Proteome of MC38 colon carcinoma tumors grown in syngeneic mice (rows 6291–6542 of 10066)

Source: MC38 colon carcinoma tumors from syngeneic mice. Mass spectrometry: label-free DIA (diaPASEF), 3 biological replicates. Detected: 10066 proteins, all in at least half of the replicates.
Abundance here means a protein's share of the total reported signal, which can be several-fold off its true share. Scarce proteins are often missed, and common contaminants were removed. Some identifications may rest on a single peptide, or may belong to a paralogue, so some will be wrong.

Azgp1: 7.8 ppm; Sgce: 7.8 ppm; Ino80c: 7.8 ppm; Mtfp1: 7.8 ppm; Jmjd1c: 7.8 ppm; Slc35a3: 7.8 ppm; Hacd4: 7.8 ppm; Znf668: 7.8 ppm; Esrp2: 7.7 ppm, detected in 2 of 3; Wipf1: 7.7 ppm; Traf7: 7.7 ppm; Cetn1: 7.7 ppm; Mgarp: 7.7 ppm; Itm2c: 7.7 ppm; Mbd1: 7.7 ppm; Tcf25: 7.7 ppm; Clk2: 7.7 ppm; Morf4l1: 7.7 ppm.
Abcc2: 7.7 ppm; Slc39a14: 7.7 ppm; P2ry12: 7.7 ppm; Gas7: 7.7 ppm; Mgrn1: 7.7 ppm; Cdkn2aipnl: 7.7 ppm; Tbc1d25: 7.7 ppm; Polrmt: 7.7 ppm; Tango6: 7.7 ppm; Mccc2: 7.7 ppm; Tsc2: 7.7 ppm; Fmod: 7.7 ppm; Phxr5: 7.7 ppm; Rnf25: 7.7 ppm; Tst: 7.7 ppm; Pls1: 7.6 ppm; Yju2: 7.6 ppm; Pik3r6: 7.6 ppm.
Aplf: 7.6 ppm; Aven: 7.6 ppm; Myl9: 7.6 ppm; Stau2: 7.6 ppm; Llph: 7.6 ppm; Zfp292: 7.6 ppm; Bsdc1: 7.6 ppm; Inpp5a: 7.6 ppm; Tti1: 7.6 ppm; Usp3: 7.6 ppm; Tubgcp6: 7.6 ppm; Brd9: 7.6 ppm; Cox10: 7.6 ppm; Eif5a2: 7.6 ppm; Rhag: 7.6 ppm; Mbtps1: 7.6 ppm; Mapk7: 7.6 ppm; Prss23: 7.6 ppm.
Angel2: 7.6 ppm; Pgghg: 7.6 ppm; Tsc22d1: 7.6 ppm; Polr3k: 7.5 ppm; Sirpa: 7.5 ppm; Actr3b: 7.5 ppm; Dcbld2: 7.5 ppm; Slc25a32: 7.5 ppm; Cspg4: 7.5 ppm; Mtmr10: 7.5 ppm; C2cd2: 7.5 ppm; Ifi203: 7.5 ppm; Unk: 7.5 ppm; Ncapd3: 7.5 ppm; Hook2: 7.5 ppm; Znf280c: 7.5 ppm; Sec14l1: 7.5 ppm; Arrb1: 7.5 ppm.
Med7: 7.5 ppm; Pstpip2: 7.5 ppm; Tceanc2: 7.5 ppm; Tlcd1: 7.5 ppm; Lag3: 7.5 ppm; Tank: 7.5 ppm; Ggt5: 7.5 ppm; Snrk: 7.5 ppm; Pkmyt1: 7.4 ppm; Zcchc7: 7.4 ppm; Mst1r: 7.4 ppm; Ssbp3: 7.4 ppm; Spc24: 7.4 ppm; Atp11b: 7.4 ppm; Rsbn1: 7.4 ppm; Slu7: 7.4 ppm; Rcbtb1: 7.4 ppm; S100a1: 7.4 ppm.
Osgepl1: 7.4 ppm; Isca1: 7.4 ppm; Mup18/Mup6/Mup11: 7.4 ppm; Trappc10: 7.4 ppm; Ap5z1: 7.4 ppm; Il18: 7.4 ppm; Gna12: 7.4 ppm; Zbtb32: 7.4 ppm; Fig4: 7.4 ppm; Lsm11: 7.4 ppm; Tmem138: 7.4 ppm; Cbx8: 7.4 ppm; Tsen54: 7.4 ppm; Pkhd1l1: 7.4 ppm; Atp2b2: 7.4 ppm; Mcpt4: 7.4 ppm; Alg13: 7.4 ppm; Hvcn1: 7.4 ppm.
Mdm2: 7.3 ppm; Jchain: 7.3 ppm; Fam32a: 7.3 ppm; Sike1: 7.3 ppm; Sufu: 7.3 ppm; Apba3: 7.3 ppm; Peds1: 7.3 ppm; Kat6b: 7.3 ppm; Dcaf15: 7.3 ppm; Deup1: 7.3 ppm; Rnf139: 7.3 ppm; Rarb: 7.3 ppm; Slc16a10: 7.3 ppm; Dhrsx: 7.3 ppm; Cfap298: 7.3 ppm; Ckap2: 7.3 ppm; Rab3a: 7.3 ppm; Alcam: 7.3 ppm.
Nfkbia: 7.3 ppm; Jpt2: 7.3 ppm; Brd1: 7.3 ppm; Rpp21: 7.3 ppm; Pde6d: 7.3 ppm; Mea1: 7.3 ppm; Ddx55: 7.3 ppm; Nthl1: 7.3 ppm; Usp38: 7.2 ppm; Arsa: 7.2 ppm; Tprkb: 7.2 ppm; Dido1: 7.2 ppm; Kptn: 7.2 ppm; Pdcd4: 7.2 ppm; Krt7: 7.2 ppm; Clk1: 7.2 ppm; Ndufaf6: 7.2 ppm; P01638 (Ig kappa chain V-V region L6): 7.2 ppm.
Gabpb2: 7.2 ppm; Hpse: 7.2 ppm; Cgas: 7.2 ppm; Pik3ca: 7.2 ppm; Rasal3: 7.2 ppm; Mmp3: 7.2 ppm; Chd8: 7.2 ppm; Dsn1: 7.2 ppm; Dnajc17: 7.2 ppm; Krit1: 7.2 ppm; Tmem144: 7.2 ppm; Cd177: 7.2 ppm; Rbm33: 7.2 ppm; Pde4dip: 7.2 ppm; Spidr: 7.2 ppm; Ngrn: 7.2 ppm; Prickle2: 7.2 ppm; Smim29: 7.2 ppm.
Slc1a4: 7.2 ppm; Msh3: 7.2 ppm; Plce1: 7.2 ppm, detected in 2 of 3; Tsc1: 7.2 ppm; Dhx40: 7.1 ppm; Arhgef17: 7.1 ppm; Zc3h10: 7.1 ppm; Rcor3: 7.1 ppm; Shoc2: 7.1 ppm; Setd6: 7.1 ppm; Sh3bp4: 7.1 ppm; Amz2: 7.1 ppm; Taf8: 7.1 ppm; Dmtn: 7.1 ppm; Nsmce2: 7.1 ppm; Kremen1: 7.1 ppm; Kat2a: 7.1 ppm; Banp: 7.1 ppm.
Gab2: 7.1 ppm; Sh3bp2: 7.1 ppm; Cacul1: 7 ppm; Txlng: 7 ppm; Cdca7l: 7 ppm; Ncoa2: 7 ppm; Dennd2b: 7 ppm; Tlk1: 7 ppm; Nr2f2: 7 ppm; Loxl3: 7 ppm; Tmem237: 7 ppm; Idua: 7 ppm; Elavl4: 7 ppm; Dus4l: 7 ppm; Paat: 7 ppm; Pnpla8: 7 ppm; Rgma: 7 ppm; Bbc3: 7 ppm.
Usp6nl: 7 ppm; Fam210b: 7 ppm; Plekhm2: 7 ppm; Txndc11: 7 ppm; Cox4i2: 7 ppm; Sipa1l2: 7 ppm; H2-Q10: 7 ppm; Nbr1: 7 ppm; Tgif2: 6.9 ppm; Cnst: 6.9 ppm; Chst11: 6.9 ppm; Fam83f: 6.9 ppm, detected in 2 of 3; Cry1: 6.9 ppm; Ubr3: 6.9 ppm; Them4: 6.9 ppm; Csgalnact2: 6.9 ppm; Mylk: 6.9 ppm; C1ra: 6.9 ppm.
Tgfb3: 6.9 ppm; Slbp: 6.9 ppm; Cd163: 6.9 ppm; Atxn1l: 6.9 ppm; Kat5: 6.9 ppm; Q3TQI7 (Splicing factor C9orf78 homolog): 6.9 ppm; Phkb: 6.9 ppm; Lrrk1: 6.9 ppm; Q8R3Y5 (Uncharacterized protein C19orf47 homolog): 6.9 ppm; Slc15a3: 6.9 ppm; Ano1: 6.9 ppm; Nptxr: 6.9 ppm; Cyb561a3: 6.9 ppm; Meaf6: 6.9 ppm; Dnal4: 6.9 ppm; Neo1: 6.9 ppm; Pmm1: 6.9 ppm; Fam76a: 6.9 ppm.
Alox5: 6.9 ppm; Med13: 6.9 ppm; Tm2d2: 6.9 ppm; Lrp2: 6.9 ppm; Prmt9: 6.8 ppm; Mbtd1: 6.8 ppm; Tmem67: 6.8 ppm; Dnajb9: 6.8 ppm; Mapk1ip1l: 6.8 ppm; Dhdh: 6.8 ppm; Slfn5: 6.8 ppm; Pomgnt2: 6.8 ppm; Tyk2: 6.8 ppm; Lipt1: 6.8 ppm; Fbn2: 6.8 ppm; Gem: 6.8 ppm; Ext1: 6.8 ppm; Msln: 6.8 ppm.